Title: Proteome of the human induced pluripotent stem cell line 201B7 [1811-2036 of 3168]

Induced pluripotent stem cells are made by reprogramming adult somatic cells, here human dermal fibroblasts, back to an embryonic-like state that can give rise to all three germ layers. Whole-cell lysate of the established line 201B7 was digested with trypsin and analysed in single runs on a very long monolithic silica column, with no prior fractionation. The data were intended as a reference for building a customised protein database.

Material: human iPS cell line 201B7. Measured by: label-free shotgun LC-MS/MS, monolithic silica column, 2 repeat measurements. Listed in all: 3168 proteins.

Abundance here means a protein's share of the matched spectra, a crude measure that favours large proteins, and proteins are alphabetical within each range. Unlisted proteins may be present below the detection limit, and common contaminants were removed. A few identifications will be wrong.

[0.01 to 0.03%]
Alanine--tRNA ligase, mitochondrial (AARS2); Adenosine kinase (ADK); Activity-dependent neuroprotector homeobox protein (ADNP); Adenylate kinase 4, mitochondrial (AK4); A-kinase anchor protein 8-like (AKAP8L); Amyloid beta precursor like protein 2 (APLP2); DCC-interacting protein 13-alpha (APPL1); ADP-ribosylation factor 6 (ARF6); AT-rich interactive domain-containing protein 3A (ARID3A); Armadillo repeat-containing protein 8 (ARMC8); cAMP-regulated phosphoprotein 19 (ARPP19); Outer mitochondrial transmembrane helix translocase (ATAD1); ATP synthase F(0) complex subunit f, mitochondrial (ATP5MF); ATP synthase peripheral stalk subunit F6, mitochondrial (ATP5PF); V-type proton ATPase subunit G 1 (ATP6V1G1).
2-oxoisovalerate dehydrogenase subunit beta, mitochondrial (BCKDHB); Dual E2 ubiquitin-conjugating enzyme/E3 ubiquitin-protein ligase BIRC6 (BIRC6); TATA-binding protein-associated factor 172 (BTAF1); Ceramide transfer protein (CERT1); Cingulin-like protein 1 (CGNL1); Chromodomain-helicase-DNA-binding protein 1 (CHD1); Chromosome transmission fidelity protein 18 homolog (CHTF18); Methylosome subunit pICln (CLNS1A); Clustered mitochondria protein homolog (CLUH); CCR4-NOT transcription complex subunit 9 (CNOT9); Cytochrome c oxidase subunit 7A2, mitochondrial (COX7A2); Cytochrome c oxidase subunit 7C, mitochondrial (COX7C); Adapter molecule crk (CRK); Cystathionine gamma-lyase (CTH); RNA polymerase-associated protein CTR9 homolog (CTR9).
Cytoplasmic FMR1-interacting protein 1 (CYFIP1); Disks large-associated protein 5 (DLGAP5); Endoplasmic reticulum aminopeptidase 1 (ERAP1); Exosome complex component MTR3 (EXOSC6); Oxaloacetate tautomerase FAHD2B, mitochondrial (FAHD2B); GDP-mannose 4,6 dehydratase (GMDS); N-acetylglucosamine-6-sulfatase (GNS); Vesicle transport protein GOT1B (GOLT1B); General transcription factor 3C polypeptide 4 (GTF3C4); Signal peptide peptidase (HM13); Heterogeneous nuclear ribonucleoprotein C-like 1 (HNRNPCL1); 17S U2 SnRNP complex component HTATSF1 (HTATSF1); Isopentenyl-diphosphate Delta-isomerase 1 (IDI1); Jupiter microtubule associated homolog 1 (JPT1); Lysine-rich nucleolar protein 1 (KNOP1).
Ragulator complex protein LAMTOR1 (LAMTOR1); Alpha-2-macroglobulin receptor-associated protein (LRPAP1); Protein LSM14 homolog A (LSM14A); Protein LSM14 homolog B (LSM14B); U6 snRNA-associated Sm-like protein LSm5 (LSM5); Mitotic spindle assembly checkpoint protein MAD2A (MAD2L1); Protein MAK16 homolog (MAK16); Lysosomal alpha-mannosidase (MAN2B1); Mini-chromosome maintenance complex-binding protein (MCMBP); Protein MIX23 (MIX23); Large ribosomal subunit protein bL12m (MRPL12); Small ribosomal subunit protein uS9m (MRPS9); DNA mismatch repair protein Msh3 (MSH3); RNA-binding protein Musashi homolog 1 (MSI1); RNA-binding protein Musashi homolog 2 (MSI2).
Neuroligin-4, X-linked (NLGN4X); Nardilysin (NRDC); Nucleoporin Nup43 (NUP43); OCIA domain-containing protein 2 (OCIAD2); Origin recognition complex subunit 5 (ORC5); RNA polymerase II-associated factor 1 homolog (PAF1); Serine/threonine-protein kinase PAK 2 (PAK2); Serine/threonine-protein kinase PAK 4 (PAK4); Protocadherin-1 (PCDH1); Peptidyl-prolyl cis-trans isomerase NIMA-interacting 1 (PIN1); 1-phosphatidylinositol 4,5-bisphosphate phosphodiesterase gamma-1 (PLCG1); Procollagen-lysine,2-oxoglutarate 5-dioxygenase 1 (PLOD1); RNA-binding protein PNO1 (PNO1); DNA polymerase delta subunit 2 (POLD2); DNA-directed RNA polymerases I, II, and III subunit RPABC1 (POLR2E).
Inorganic pyrophosphatase 2, mitochondrial (PPA2); Peptidyl-prolyl cis-trans isomerase G (PPIG); Serine/threonine-protein phosphatase 6 catalytic subunit (PPP6C); U4/U6 small nuclear ribonucleoprotein Prp3 (PRPF3); Peroxiredoxin-like 2A (PRXL2A); Proteasome activator complex subunit 4 (PSME4); Focal adhesion kinase 1 (PTK2); Tyrosine-protein phosphatase non-receptor type 1 (PTPN1); Peroxidasin homolog (PXDN); Partner of Y14 and mago (PYM1); Rab3 GTPase-activating protein catalytic subunit (RAB3GAP1); Rap1 GTPase-GDP dissociation stimulator 1 (RAP1GDS1); RNA binding protein fox-1 homolog 2 (RBFOX2); RNA-binding protein 42 (RBM42); mRNA cap guanine-N(7) methyltransferase (RNMT).
RNA polymerase II-associated protein 1 (RPAP1); RNA polymerase II-associated protein 3 (RPAP3); Ribosomal RNA-processing protein 7 homolog A (RRP7A); RNA polymerase-associated protein RTF1 homolog (RTF1); SEC23-interacting protein (SEC23IP); Selenoprotein F (SELENOF); Selenoprotein H (SELENOH); Septin-10 (SEPTIN10); SRSF protein kinase 1 (SRPK1); Serine/threonine-protein kinase 24 (STK24); Transcription elongation factor SPT5 (SUPT5H); Switch-associated protein 70 (SWAP70); Mitochondrial import inner membrane translocase subunit Tim23 (TIMM23); Mitochondrial import inner membrane translocase subunit Tim8 A (TIMM8A); Tumor protein D52 (TPD52).
Tripeptidyl-peptidase 1 (TPP1); Ubiquitin-conjugating enzyme E2 G1 (UBE2G1); Ubiquitin-protein ligase E3A (UBE3A); Protein unc-45 homolog A (UNC45A); Cytochrome b-c1 complex subunit 6, mitochondrial (UQCRH); Ubiquitin carboxyl-terminal hydrolase 15 (USP15); WD repeat-containing protein 48 (WDR48); Methylosome protein WDR77 (WDR77); Exportin-4 (XPO4); Tyrosine-protein kinase Yes (YES1); Synaptobrevin homolog YKT6 (YKT6); YTH domain-containing protein 1 (YTHDC1); YTH domain-containing family protein 3 (YTHDF3).

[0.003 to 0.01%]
Palmitoyl-protein thioesterase ABHD10, mitochondrial (ABHD10); Adenylate kinase isoenzyme 1 (AK1); MICOS complex subunit MIC26 (APOO); Actin-related protein 2/3 complex subunit 3 (ARPC3); Endoplasmic reticulum transmembrane helix translocase (ATP13A1); Bromodomain adjacent to zinc finger domain protein 2A (BAZ2A); BH3-interacting domain death agonist (BID); Integrator complex assembly factor BRAT1 (BRAT1); CaM kinase-like vesicle-associated protein (CAMKV); Coiled-coil domain-containing protein 124 (CCDC124); Cell division cycle protein 16 homolog (CDC16); Centromere protein V (CENPV); Protein cholesin (CHLSN); Chromatin target of PRMT1 protein (CHTOP); Cytosolic iron-sulfur assembly component 2B (CIAO2B); Conserved oligomeric Golgi complex subunit 3 (COG3); Coilin (COIL); Cleavage stimulation factor subunit 2 tau variant (CSTF2T); Cathepsin B (CTSB); Pre-mRNA-splicing factor CWC22 homolog (CWC22); Probable ATP-dependent RNA helicase DDX56 (DDX56); DnaJ homolog subfamily C member 2 (DNAJC2); Histone-lysine N-methyltransferase EHMT1 (EHMT1); Eukaryotic translation initiation factor 4E type 2 (EIF4E2); Eukaryotic translation initiation factor 4 gamma 3 (EIF4G3); Exosome complex component RRP46 (EXOSC5); Protein farnesyltransferase/geranylgeranyltransferase type-1 subunit alpha (FNTA); Golgi-specific brefeldin A-resistance guanine nucleotide exchange factor 1 (GBF1); ADP-ribosylation factor-binding protein GGA2 (GGA2); Glucose-induced degradation protein 8 homolog (GID8).
Alpha-galactosidase A (GLA); Golgi membrane protein 1 (GOLM1); Gasdermin-D (GSDMD); General transcription factor 3C polypeptide 2 (GTF3C2); Glycogen [starch] synthase, muscle (GYS1); Haloacid dehalogenase-like hydrolase domain-containing 5 (HDHD5); High mobility group protein HMGI-C (HMGA2); Huntingtin-interacting protein K (HYPK); Integrator complex subunit 4 (INTS4); Probable E3 ubiquitin-protein ligase IRF2BPL (IRF2BPL); Isovaleryl-CoA dehydrogenase, mitochondrial (IVD); Kinesin-like protein KIF2A (KIF2A); Ragulator complex protein LAMTOR5 (LAMTOR5); LIM domain and actin-binding protein 1 (LIMA1); U6 snRNA-associated Sm-like protein LSm3 (LSM3); U6 snRNA-associated Sm-like protein LSm4 (LSM4); Dual specificity mitogen-activated protein kinase kinase 2 (MAP2K2); Ensconsin (MAP7); Microtubule-associated protein RP/EB family member 2 (MAPRE2); Membrane-bound acylglycerophosphatidylinositol O-acyltransferase MBOAT7 (MBOAT7); DNA mismatch repair protein Mlh1 (MLH1); MOB kinase activator 1A (MOB1A); Large ribosomal subunit protein uL15m (MRPL15); Large ribosomal subunit protein uL23m (MRPL23); Large ribosomal subunit protein mL41 (MRPL41); N-alpha-acetyltransferase 10 (NAA10); N-alpha-acetyltransferase 50 (NAA50); Condensin-2 complex subunit D3 (NCAPD3); NADH dehydrogenase [ubiquinone] iron-sulfur protein 7, mitochondrial (NDUFS7); NADH dehydrogenase [ubiquinone] flavoprotein 2, mitochondrial (NDUFV2).
Neuroguidin (NGDN); Nucleolar protein 16 (NOP16); Ribosome biogenesis protein NOP53 (NOP53); Nucleolar protein 9 (NOP9); RNA-binding protein Nova-2 (NOVA2); Nuclear protein localization protein 4 homolog (NPLOC4); Cytosolic purine 5'-nucleotidase (NT5C2); Nuclear ubiquitous casein and cyclin-dependent kinase substrate 1 (NUCKS1); Oxysterol-binding protein-related protein 8 (OSBPL8); Protein kinase C and casein kinase substrate in neurons protein 2 (PACSIN2); Pyridoxal kinase (PDXK); Membrane-associated progesterone receptor component 2 (PGRMC2); Pleiotropic regulator 1 (PLRG1); DNA-directed RNA polymerases I and III subunit RPAC1 (POLR1C); DNA-directed RNA polymerase II subunit RPB7 (POLR2G); Protein phosphatase 3 catalytic subunit alpha (PPP3CA); Peptidylprolyl isomerase domain and WD repeat-containing protein 1 (PPWD1); Tyrosine-protein phosphatase non-receptor type 11 (PTPN11); Ras-related protein Rab-21 (RAB21); Ras-related C3 botulinum toxin substrate 1 (RAC1); mRNA export factor RAE1 (RAE1); Probable arginine--tRNA ligase, mitochondrial (RARS2); Regulation of nuclear pre-mRNA domain-containing protein 2 (RPRD2); Small ribosomal subunit protein eS28 (RPS28); Ribonucleoside-diphosphate reductase subunit M2 B (RRM2B); Succinate dehydrogenase [ubiquinone] iron-sulfur subunit, mitochondrial (SDHB); Sphingosine-1-phosphate lyase 1 (SGPL1); ADP/ATP translocase 1 (SLC25A4); Cationic amino acid transporter 3 (SLC7A3); Mothers against decapentaplegic homolog 4 (SMAD4).
Sorting nexin-3 (SNX3); Spindlin-1 (SPIN1); Syntaxin-binding protein 2 (STXBP2); THO complex subunit 7 (THOC7); Mitochondrial import inner membrane translocase subunit Tim8 B (TIMM8B); Thymidine kinase, cytosolic (TK1); Transmembrane 9 superfamily member 4 (TM9SF4); Mitochondrial import receptor subunit TOM34 (TOMM34); Targeting protein for Xklp2 (TPX2); Thyroid receptor-interacting protein 6 (TRIP6); Tubulin beta-6 chain (TUBB6); Cytochrome b-c1 complex subunit 7 (UQCRB); Ubiquitin carboxyl-terminal hydrolase 8 (USP8); Vacuolar protein sorting-associated protein 29 (VPS29); Wings apart-like protein homolog (WAPL); YTH domain-containing family protein 2 (YTHDF2); CAAX prenyl protease 1 homolog (ZMPSTE24); Zinc finger protein 532 (ZNF532).